**Shtn1 (Shootin-1) in Rattus norvegicus**

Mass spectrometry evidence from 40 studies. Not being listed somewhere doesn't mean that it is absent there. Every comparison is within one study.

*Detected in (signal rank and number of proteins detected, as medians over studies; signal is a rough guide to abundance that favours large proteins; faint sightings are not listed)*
• neurointermediate lobe of pituitary: rank 460 of 7400 (2 studies, 360 to 560)
• INS-1 cells: rank 760 of 5000 (1 study)
• INS-1 832/13 cells: rank 650 of 3200 (1 study)
• lateral septum: rank 810 of 3800 (1 study)
• cortical neurons: rank 800 of 3300 (2 studies, 730 to 870)
• cultured neuronal cells: rank 1400 of 6300 (1 study)
• PC12 cells: rank 1400 of 3600 (3 studies, 550 to 1600)
• NR8383 cells: rank 1400 of 3700 (2 studies, 460 to 2300)
• INS-1E cells: rank 1900 of 6300 (2 studies, 1300 to 2400)
• nucleus accumbens: rank 1900 of 5900 (2 studies, 1800 to 1900)
• medial prefrontal cortex: rank 2000 of 4500 (1 study)
• hippocampus: rank 2200 of 5600 (5 studies, 1700 to 3700)
• prostate: rank 1900 of 3900 (1 study)
• submandibular gland: rank 2200 of 4700 (1 study)
• kidney: rank 2900 of 7600 (2 studies, 2100 to 3800)
• spleen: rank 1700 of 2600 (1 study)
• brain: rank 2000 of 3200 (3 studies, 750 to 2900)
• spinal cord: rank 3100 of 6600 (3 studies, 560 to 4600)
• kidney tubules: rank 3100 of 5900 (1 study)
• testis: rank 2700 of 4200 (2 studies, 1900 to 3500)
• cerebellum molecular layer: rank 3000 of 5100 (1 study)
• liver: rank 2800 of 4100 (3 studies, 2200 to 4000)
• heart primordium: rank 3800 of 7200 (1 study)
• medial amygdala: rank 3000 of 4500 (1 study)
• Sertoli cells: rank 3100 of 4400 (1 study)
• frontal cortex: rank 3800 of 6700 (1 study)
• cerebellar white matter: rank 3300 of 4900 (1 study)

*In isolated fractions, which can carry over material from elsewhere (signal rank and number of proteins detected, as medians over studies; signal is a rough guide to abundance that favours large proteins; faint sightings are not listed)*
• INS-1E cells, cytoplasm: rank 1100 of 6800 (1 study)
• cultured neurons, membranes: rank 640 of 2300 (1 study)

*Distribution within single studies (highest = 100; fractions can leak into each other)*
• fractions of INS-1E cells: cytoplasm 100, whole 26, membranes 6, nucleus 3

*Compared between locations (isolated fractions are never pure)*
• cytoplasm vs total lysate [Rattus norvegicus INS-1E cells]: 2.7-fold higher (n=3)
• membrane fraction vs total lysate [Rattus norvegicus INS-1E cells]: 5.4-fold lower (n=3)
• nucleus vs total lysate [Rattus norvegicus INS-1E cells]: 8.5-fold lower (n=3)